60S ribosomal protein L18a (M0X651), Hordeum vulgare

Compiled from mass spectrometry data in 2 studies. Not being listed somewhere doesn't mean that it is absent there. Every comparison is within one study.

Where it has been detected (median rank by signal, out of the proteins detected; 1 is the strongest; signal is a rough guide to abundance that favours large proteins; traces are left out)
- root tip	#400 of 3900 (1 study)
- root	#1300 of 1900 (1 study)

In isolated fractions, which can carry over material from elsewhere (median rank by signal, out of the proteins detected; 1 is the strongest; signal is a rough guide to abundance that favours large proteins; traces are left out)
- root tip, chromosome-depleted fraction	#58 of 4200 (1 study)
- root tip, chromosomes	#310 of 3400 (1 study)